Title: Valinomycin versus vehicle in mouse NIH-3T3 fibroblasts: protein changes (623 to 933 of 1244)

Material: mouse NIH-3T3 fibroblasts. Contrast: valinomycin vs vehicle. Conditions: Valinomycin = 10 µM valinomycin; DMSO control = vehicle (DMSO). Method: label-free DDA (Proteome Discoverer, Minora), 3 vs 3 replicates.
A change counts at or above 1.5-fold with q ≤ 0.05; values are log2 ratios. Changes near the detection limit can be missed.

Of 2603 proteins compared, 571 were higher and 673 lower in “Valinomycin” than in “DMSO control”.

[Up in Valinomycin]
gene	protein name	log2 ratio	replicates agreeing
Pmm2	Phosphomannomutase 2	+1.1	3/3
Srp14	Signal recognition particle 14 kDa protein	+1.1	3/3
Kif2a	Kinesin-like protein KIF2A	+1.1	3/3
Bud31	Protein BUD31 homolog	+1.1	3/3
Yrdc	Threonylcarbamoyl-AMP synthase	+1.1	3/3
Lgals1	Galectin-1	+1.1	3/3
Rpl22l1	Ribosomal protein eL22-like 1	+1.1	3/3
Hnrnpdl	Heterogeneous nuclear ribonucleoprotein D-like	+1.1	3/3
Nup93	Nuclear pore complex protein Nup93	+1.1	3/3
Chmp3	Charged multivesicular body protein 3	+1.1	3/3
Anxa3	Annexin A3	+1.1	3/3
Ddi2	Protein DDI1 homolog 2	+1.1	3/3
Cuta	Protein CutA	+1.1	3/3
Chmp1a	Charged multivesicular body protein 1a	+1.1	3/3
Slc7a5	Large neutral amino acids transporter small subunit 1	+1.1	3/3
Snx3	Sorting nexin-3	+1.1	3/3
Nomo1	BOS complex subunit NOMO1	+1.1	3/3
Srprb	Signal recognition particle receptor subunit beta	+1.1	3/3
Slc3a2	Amino acid transporter heavy chain SLC3A2	+1.0	3/3
Washc2	WASH complex subunit 2	+1.0	3/3
Srm	Spermidine synthase	+1.0	3/3
Bclaf1	Bcl-2-associated transcription factor 1	+1.0	3/3
Eif3h	Eukaryotic translation initiation factor 3 subunit H	+1.0	3/3
Pin4	Peptidyl-prolyl cis-trans isomerase NIMA-interacting 4	+1.0	3/3
Get3	ATPase GET3	+1.0	3/3
Setd7	Histone-lysine N-methyltransferase SETD7	+1.0	3/3
Sec23b	Protein transport protein Sec23B	+1.0	3/3
Rbpj	Recombining binding protein suppressor of hairless	+1.0	3/3
Nhlrc2	NHL repeat-containing protein 2	+1.0	3/3
Tpt1	Translationally-controlled tumor protein	+1.0	3/3
Snrpf	Small nuclear ribonucleoprotein F	+1.0	3/3
Eif1	Eukaryotic translation initiation factor 1	+1.0	3/3
Sh3bgrl	Adapter Sh3bgrl	+1.0	3/3
Brk1	Protein BRICK1	+1.0	3/3
Ubxn4	UBX domain-containing protein 4	+1.0	3/3
Drg2	Developmentally-regulated GTP-binding protein 2	+1.0	3/3
Dst	Dystonin	+1.0	3/3
Pik3c2a	Phosphatidylinositol 4-phosphate 3-kinase C2 domain-containing subunit alpha	+1.0	3/3
Cfl2	Cofilin-2	+1.0	3/3
Sdf2	Stromal cell-derived factor 2	+1.0	3/3
Flnc	Filamin-C	+1.0	3/3
Eif3f	Eukaryotic translation initiation factor 3 subunit F	+1.0	3/3
Sun1	SUN domain-containing protein 1	+1.0	3/3
Snrpd3	Small nuclear ribonucleoprotein Sm D3	+1.0	3/3
Ufm1	Ubiquitin-fold modifier 1	+1.0	3/3
Ppp1r11	E3 ubiquitin-protein ligase PPP1R11	+1.0	3/3
Rcc1	Regulator of chromosome condensation	+1.0	3/3
Specc1l	Cytospin-A	+1.0	3/3
Psme3ip1	PSME3-interacting protein	+1.0	3/3
Esyt1	Extended synaptotagmin-1	+1.0	3/3
Dpysl3	Dihydropyrimidinase-related protein 3	+0.9	3/3
Nudc	Nuclear migration protein nudC	+0.9	3/3
Myl12b	Myosin regulatory light chain 12B	+0.9	3/3
Prdx1	Peroxiredoxin-1	+0.9	3/3
Srsf6	Serine/arginine-rich splicing factor 6	+0.9	3/3
Clip1	CAP-Gly domain-containing linker protein 1	+0.9	3/3
Rwdd4	RWD domain-containing protein 4	+0.9	3/3
Alyref	THO complex subunit 4	+0.9	3/3
Eif5	Eukaryotic translation initiation factor 5	+0.9	3/3
Ctsl	Procathepsin L	+0.9	3/3
Hbs1l	HBS1-like protein	+0.9	3/3
Dph5	Diphthine methyl ester synthase	+0.9	3/3
Tes	Testin	+0.9	3/3
Gsto1	Glutathione S-transferase omega-1	+0.9	3/3
Tpm4	Tropomyosin alpha-4 chain	+0.9	3/3
Smc2	Structural maintenance of chromosomes protein 2	+0.9	3/3
Hk2	Hexokinase-2	+0.9	3/3
Trmt112	Multifunctional methyltransferase subunit TRM112-like protein	+0.9	3/3
Akr1b8	Aldose reductase-related protein 2	+0.9	3/3
Mif	Macrophage migration inhibitory factor	+0.9	3/3
Stip1	Stress-induced-phosphoprotein 1	+0.9	3/3
Lrrc57	Leucine-rich repeat-containing protein 57	+0.9	3/3
Prpsap1	Phosphoribosyl pyrophosphate synthase-associated protein 1	+0.9	3/3
Trir	Telomerase RNA component interacting RNase	+0.9	3/3
Kif20a	Kinesin-like protein KIF20A	+0.9	3/3
Tsg101	Tumor susceptibility gene 101 protein	+0.9	3/3
Psmb6	Proteasome subunit beta type-6	+0.9	3/3
Cacybp	Calcyclin-binding protein	+0.9	3/3
Csnk2a2	Casein kinase II subunit alpha'	+0.9	3/3
Hibadh	3-hydroxyisobutyrate dehydrogenase, mitochondrial	+0.9	3/3
Myo1e	Unconventional myosin-Ie	+0.9	3/3
Kpna4	Importin subunit alpha-3	+0.9	3/3
Otub1	Ubiquitin thioesterase OTUB1	+0.9	3/3
Srpra	Signal recognition particle receptor subunit alpha	+0.9	3/3
Nfkbib	NF-kappa-B inhibitor beta	+0.9	3/3
Hspe1	10 kDa heat shock protein, mitochondrial	+0.9	3/3
Ciapin1	Anamorsin	+0.9	3/3
Plpbp	Pyridoxal phosphate homeostasis protein	+0.9	3/3
Carhsp1	Calcium-regulated heat stable protein 1	+0.9	3/3
Eny2	Transcription and mRNA export factor ENY2	+0.9	3/3
Meaf6	Chromatin modification-related protein MEAF6	+0.9	3/3
Sart1	U4/U6.U5 tri-snRNP-associated protein 1	+0.9	3/3
Eif4a2	Eukaryotic initiation factor 4A-II	+0.9	3/3
Picalm	Phosphatidylinositol-binding clathrin assembly protein	+0.9	3/3
Prdx3	Thioredoxin-dependent peroxide reductase, mitochondrial	+0.8	3/3
Ppp1r14b	Protein phosphatase 1 regulatory subunit 14B	+0.8	3/3
Bola2	BolA-like protein 2	+0.8	3/3
Sdf2l1	Stromal cell-derived factor 2-like protein 1	+0.8	3/3
Rps28	Small ribosomal subunit protein eS28	+0.8	3/3
Nars1	Asparagine--tRNA ligase, cytoplasmic	+0.8	3/3
Otud6b	Deubiquitinase OTUD6B	+0.8	3/3
Rplp1	Large ribosomal subunit protein P1	+0.8	3/3
Rps12	Small ribosomal subunit protein eS12	+0.8	3/3
Rpl30	Large ribosomal subunit protein eL30	+0.8	3/3
Naca	Nascent polypeptide-associated complex subunit alpha, muscle-specific form	+0.8	3/3
Rad23b	UV excision repair protein RAD23 homolog B	+0.8	3/3
Eif5a	Eukaryotic translation initiation factor 5A-1	+0.8	3/3
Psma4	Proteasome subunit alpha type-4	+0.8	3/3
Hspbp1	Hsp70-binding protein 1	+0.8	3/3
Scarb2	Lysosome membrane protein 2	+0.8	3/3
Rps5	Small ribosomal subunit protein uS7	+0.8	3/3
Lrrc59	Leucine-rich repeat-containing protein 59	+0.8	3/3
Pgam5	Serine/threonine-protein phosphatase PGAM5, mitochondrial	+0.8	3/3
Gss	Glutathione synthetase	+0.8	3/3
Dnajc3	DnaJ homolog subfamily C member 3	+0.8	3/3
Ubap2	Ubiquitin-associated protein 2	+0.8	3/3
Eif6	Eukaryotic translation initiation factor 6	+0.8	3/3
Manf	Mesencephalic astrocyte-derived neurotrophic factor	+0.8	3/3
Snu13	NHP2-like protein 1	+0.8	3/3
Sf3b5	Splicing factor 3B subunit 5	+0.8	3/3
Erh	Enhancer of rudimentary homolog	+0.8	3/3
Pitpna	Phosphatidylinositol transfer protein alpha isoform	+0.8	3/3
Banf1	Barrier-to-autointegration factor	+0.8	3/3
Larp4	La-related protein 4	+0.8	3/3
Pfdn5	Prefoldin subunit 5	+0.8	3/3
Taf12	Transcription initiation factor TFIID subunit 12	+0.8	3/3
Ppid	Peptidyl-prolyl cis-trans isomerase D	+0.8	3/3
Akap1	A-kinase anchor protein 1, mitochondrial	+0.8	3/3

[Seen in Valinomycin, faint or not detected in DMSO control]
symbol	protein	replicates detected
Pus1	Pseudouridylate synthase 1 homolog	3/3
Alg1	Chitobiosyldiphosphodolichol beta-mannosyltransferase	3/3
Vps26c	Vacuolar protein sorting-associated protein 26C	3/3
Tarbp2	RISC-loading complex subunit TARBP2	3/3
Pcnt	Pericentrin	3/3
Pola2	DNA polymerase alpha subunit B	3/3
Khdc4	KH homology domain-containing protein 4	3/3
Ykt6	Synaptobrevin homolog YKT6	3/3
Vps25	Vacuolar protein-sorting-associated protein 25	3/3
Clasrp	CLK4-associating serine/arginine rich protein	3/3
Wdr82	WD repeat-containing protein 82	3/3
Dph6	Diphthine--ammonia ligase	3/3
Arhgef17	Rho guanine nucleotide exchange factor 17	3/3
Nln	Neurolysin, mitochondrial	3/3
Inip	SOSS complex subunit C	3/3
Plekhf2	Pleckstrin homology domain-containing family F member 2	3/3
Tacc3	Transforming acidic coiled-coil-containing protein 3	3/3
Ascc3	Activating signal cointegrator 1 complex subunit 3	3/3
Ndufa7	NADH dehydrogenase [ubiquinone] 1 alpha subcomplex subunit 7	3/3
Map2k1	Dual specificity mitogen-activated protein kinase kinase 1	3/3
Prkci	Protein kinase C iota type	3/3
Mrps26	Small ribosomal subunit protein mS26	3/3
Rbis	Ribosomal biogenesis factor	3/3
Sgf29	SAGA-associated factor 29	3/3
Pcyt2	Ethanolamine-phosphate cytidylyltransferase	3/3
Mettl13	eEF1A lysine and N-terminal methyltransferase	3/3
Sorbs1	Sorbin and SH3 domain-containing protein 1	3/3
Fosl2	Fos-related antigen 2	3/3
Spty2d1	Protein SPT2 homolog	3/3
Abl1	Tyrosine-protein kinase ABL1	3/3
Rbm19	Probable RNA-binding protein 19	3/3
Mcl1	Induced myeloid leukemia cell differentiation protein Mcl-1 homolog	3/3
Dvl2	Segment polarity protein dishevelled homolog DVL-2	3/3
Srek1	Splicing regulatory glutamine/lysine-rich protein 1	3/3
Yaf2	YY1-associated factor 2	3/3

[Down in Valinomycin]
gene	name	log2 ratio	replicates agreeing
Mcm2	DNA replication licensing factor MCM2	-1.5	3/3
Ak4	Adenylate kinase 4, mitochondrial	-1.5	3/3
Slc44a1	Choline transporter-like protein 1	-1.5	3/3
Aco2	Aconitate hydratase, mitochondrial	-1.4	3/3
Atp5mg	ATP synthase F(0) complex subunit g, mitochondrial	-1.4	3/3
Bysl	Bystin	-1.4	3/3
Fam162a	Protein FAM162A	-1.4	3/3
Mvp	Major vault protein	-1.4	3/3
Ap3d1	AP-3 complex subunit delta-1	-1.4	3/3
Sptbn1	Spectrin beta chain, non-erythrocytic 1	-1.4	3/3
Ilf3	Interleukin enhancer-binding factor 3	-1.4	3/3
Ppp3ca	Protein phosphatase 3 catalytic subunit alpha	-1.4	3/3
Csnk2a1	Casein kinase II subunit alpha	-1.4	3/3
Dcps	m7GpppX diphosphatase	-1.4	3/3
Tiprl	TIP41-like protein	-1.4	3/3
Zfr	Zinc finger RNA-binding protein	-1.4	3/3
Pold2	DNA polymerase delta subunit 2	-1.4	3/3
Gls	Glutaminase kidney isoform, mitochondrial	-1.4	3/3
Usp9x	Ubiquitin carboxyl-terminal hydrolase 9X	-1.4	3/3
Snrpd1	Small nuclear ribonucleoprotein Sm D1	-1.4	3/3
Rcn1	Reticulocalbin-1	-1.4	3/3
Fkbp9	Peptidyl-prolyl cis-trans isomerase FKBP9	-1.4	3/3
Mcm7	DNA replication licensing factor MCM7	-1.3	3/3
Cox5a	Cytochrome c oxidase subunit 5A, mitochondrial	-1.3	3/3
Lrrc47	Leucine-rich repeat-containing protein 47	-1.3	3/3
Cnot2	CCR4-NOT transcription complex subunit 2	-1.3	3/3
Blvra	Biliverdin reductase A	-1.3	3/3
Pycr3	Pyrroline-5-carboxylate reductase 3	-1.3	3/3
Tbc1d15	TBC1 domain family member 15	-1.3	3/3
Marcks	Myristoylated alanine-rich C-kinase substrate	-1.3	3/3
Fen1	Flap endonuclease 1	-1.3	3/3
Arfgap1	ADP-ribosylation factor GTPase-activating protein 1	-1.3	3/3
Mrpl12	Large ribosomal subunit protein bL12m	-1.3	3/3
Rad50	DNA repair protein RAD50	-1.3	3/3
Scaf8	SR-related and CTD-associated factor 8	-1.3	3/3
Sec23a	Protein transport protein Sec23A	-1.3	3/3
Cep55	Centrosomal protein of 55 kDa	-1.3	3/3
Snrnp200	U5 small nuclear ribonucleoprotein 200 kDa helicase	-1.3	3/3
Pdhb	Pyruvate dehydrogenase E1 component subunit beta, mitochondrial	-1.3	3/3
Pepd	Xaa-Pro dipeptidase	-1.3	3/3
Smarca5	SWI/SNF-related matrix-associated actin-dependent regulator of chromatin subfamily A member 5	-1.3	3/3
Adk	Adenosine kinase	-1.3	3/3
Tbc1d17	TBC1 domain family member 17	-1.3	3/3
Uggt1	UDP-glucose:glycoprotein glucosyltransferase 1	-1.3	3/3
Nectin2	Nectin-2	-1.3	3/3
Gatad2b	Transcriptional repressor p66-beta	-1.3	3/3
Brd4	Bromodomain-containing protein 4	-1.3	3/3
Tns2	Tensin-2	-1.3	3/3
Mcm5	DNA replication licensing factor MCM5	-1.2	3/3
Ogdh	2-oxoglutarate dehydrogenase complex component E1	-1.2	3/3
Coa7	Cytochrome c oxidase assembly factor 7	-1.2	3/3
Kpna2	Importin subunit alpha-1	-1.2	3/3
Rbbp7	Histone-binding protein RBBP7	-1.2	3/3
Ddost	Dolichyl-diphosphooligosaccharide--protein glycosyltransferase 48 kDa subunit	-1.2	3/3
Itga5	Integrin alpha-5	-1.2	3/3
Ufc1	Ubiquitin-fold modifier-conjugating enzyme 1	-1.2	3/3
Ctsa	Lysosomal protective protein	-1.2	3/3
Atp5pd	ATP synthase peripheral stalk subunit d, mitochondrial	-1.2	3/3
Prune2	Protein prune homolog 2	-1.2	3/3
Irf2bp2	Interferon regulatory factor 2-binding protein 2	-1.2	3/3
Slc25a4	ADP/ATP translocase 1	-1.2	3/3
Hnrnpul1	Heterogeneous nuclear ribonucleoprotein U-like protein 1	-1.2	3/3
Zc3h11a	Zinc finger CCCH domain-containing protein 11A	-1.2	3/3
Dbi	Acyl-CoA-binding protein	-1.2	3/3
Sart3	Spliceosome associated factor 3, U4/U6 recycling protein	-1.2	3/3
Rcn3	Reticulocalbin-3	-1.2	3/3
Actn3	Alpha-actinin-3	-1.2	3/3
Ugdh	UDP-glucose 6-dehydrogenase	-1.2	3/3
Lsm14a	Protein LSM14 homolog A	-1.2	3/3
Ap2a1	AP-2 complex subunit alpha-1	-1.2	3/3
Eif5b	Eukaryotic translation initiation factor 5B	-1.2	3/3
Ik	Protein Red	-1.2	3/3
Rras2	Ras-related protein R-Ras2	-1.2	3/3
Ctnnd1	Catenin delta-1	-1.2	3/3
Lrpprc	Leucine-rich PPR motif-containing protein, mitochondrial	-1.2	3/3
Npepps	Puromycin-sensitive aminopeptidase	-1.2	3/3
Smchd1	Structural maintenance of chromosomes flexible hinge domain-containing protein 1	-1.2	3/3
Slc1a5	Neutral amino acid transporter B(0)	-1.2	3/3
Smarcb1	SWI/SNF-related matrix-associated actin-dependent regulator of chromatin subfamily B member 1	-1.2	3/3
Pc	Pyruvate carboxylase, mitochondrial	-1.2	3/3
Xrcc5	X-ray repair cross-complementing protein 5	-1.2	3/3
Galk1	Galactokinase	-1.2	3/3
Cox6c	Cytochrome c oxidase subunit 6C	-1.2	3/3
Msi2	RNA-binding protein Musashi homolog 2	-1.2	3/3
Ythdf3	YTH domain-containing family protein 3	-1.1	3/3
Trip10	Cdc42-interacting protein 4	-1.1	3/3
Gmps	GMP synthase [glutamine-hydrolyzing]	-1.1	3/3
Add3	Gamma-adducin	-1.1	3/3
Anxa6	Annexin A6	-1.1	3/3
Idh2	Isocitrate dehydrogenase [NADP], mitochondrial	-1.1	3/3
Bin1	Myc box-dependent-interacting protein 1	-1.1	3/3
Oxct1	Succinyl-CoA:3-ketoacid coenzyme A transferase 1, mitochondrial	-1.1	3/3
Iars2	Isoleucine--tRNA ligase, mitochondrial	-1.1	3/3
Ppme1	Protein phosphatase methylesterase 1	-1.1	3/3
Ppm1a	Protein phosphatase 1A	-1.1	3/3
Mvb12a	Multivesicular body subunit 12A	-1.1	3/3
Rbbp4	Histone-binding protein RBBP4	-1.1	3/3
Nrdc	Nardilysin	-1.1	3/3
U2af2	Splicing factor U2AF 65 kDa subunit	-1.1	3/3
Nrbf2	Nuclear receptor-binding factor 2	-1.1	3/3
Pds5b	Sister chromatid cohesion protein PDS5 homolog B	-1.1	3/3
Glyr1	Cytokine-like nuclear factor N-PAC	-1.1	3/3
Grn	Progranulin	-1.1	3/3
Ugp2	UTP--glucose-1-phosphate uridylyltransferase	-1.1	3/3
Actl6a	Actin-like protein 6A	-1.1	3/3
Tom1l2	TOM1-like protein 2	-1.1	3/3
Slc25a12	Electrogenic aspartate/glutamate antiporter SLC25A12, mitochondrial	-1.1	3/3
Septin9	Septin-9	-1.1	3/3
Phf23	PHD finger protein 23	-1.1	3/3
Puf60	Poly(U)-binding-splicing factor PUF60	-1.1	3/3
Arpc5	Actin-related protein 2/3 complex subunit 5	-1.1	3/3
Llgl1	Lethal(2) giant larvae protein homolog 1	-1.1	3/3
Letm1	Mitochondrial proton/calcium exchanger protein	-1.1	3/3
Inf2	Inverted formin-2	-1.1	3/3
Sf3b1	Splicing factor 3B subunit 1	-1.1	3/3
Gfm1	Elongation factor G, mitochondrial	-1.1	3/3
Xrcc1	DNA repair protein XRCC1	-1.1	3/3
Cul3	Cullin-3	-1.1	3/3
Atp5mf	ATP synthase F(0) complex subunit f, mitochondrial	-1.1	3/3
Tmsb10	Thymosin beta-10	-1.1	3/3
Arpin	Arpin	-1.0	3/3
Dpp3	Dipeptidyl peptidase 3	-1.0	3/3
P4ha2	Prolyl 4-hydroxylase subunit alpha-2	-1.0	3/3
Capza1	F-actin-capping protein subunit alpha-1	-1.0	3/3
Hmox2	Heme oxygenase 2	-1.0	3/3
Eno3	Beta-enolase	-1.0	3/3
Ythdf1	YTH domain-containing family protein 1	-1.0	3/3
Timm50	Mitochondrial import inner membrane translocase subunit TIM50	-1.0	3/3

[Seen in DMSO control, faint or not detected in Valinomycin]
gene name	protein	replicates detected
Trim56	E3 ubiquitin-protein ligase TRIM56	3/3
Septin5	Septin-5	3/3
Mrps5	Small ribosomal subunit protein uS5m	3/3
Poglut1	Protein O-glucosyltransferase 1	3/3
Fads1	Acyl-CoA (8-3)-desaturase	3/3
Sar1b	Small COPII coat GTPase SAR1B	3/3
Rpp30	Ribonuclease P protein subunit p30	3/3
Amacr	Alpha-methylacyl-CoA racemase	3/3
Ankfy1	Rabankyrin-5	3/3
Ndufv1	NADH dehydrogenase [ubiquinone] flavoprotein 1, mitochondrial	3/3
Sorbs3	Vinexin	3/3
Apool	MICOS complex subunit Mic27	3/3
Tbk1	Serine/threonine-protein kinase TBK1	3/3
Nup155	Nuclear pore complex protein Nup155	3/3
Vamp4	Vesicle-associated membrane protein 4	3/3
Ppil2	RING-type E3 ubiquitin-protein ligase PPIL2	3/3
Erlin2	Erlin-2	3/3
Pcyox1	Prenylcysteine oxidase 1	3/3
Cisd1	CDGSH iron-sulfur domain-containing protein 1	3/3
Acads	Short-chain specific acyl-CoA dehydrogenase, mitochondrial	3/3